## PS 18:0_16:0

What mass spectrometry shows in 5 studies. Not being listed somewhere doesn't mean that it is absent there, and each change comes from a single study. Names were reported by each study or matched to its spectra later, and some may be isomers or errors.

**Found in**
U2OS cells (Homo sapiens)  1 study
MIA PaCa-2 cells (Homo sapiens)  1 study
RCC4 cells (Homo sapiens)  1 study
bone marrow-derived macrophages (Mus musculus)  1 study

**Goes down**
bone marrow-derived macrophages from mice; LPS plus IFNγ vs untreated: 1.9x (n=4)
primary human subcutaneous white preadipocytes expanded in culture and differentiated into adipocytes; 3 days after induction of differentiation vs preadipocytes: 2.8x (n=3)
human U2OS osteosarcoma cells expressing Dmr-PERK; dimerizer (24 h) vs untreated: 1.9x (n=3)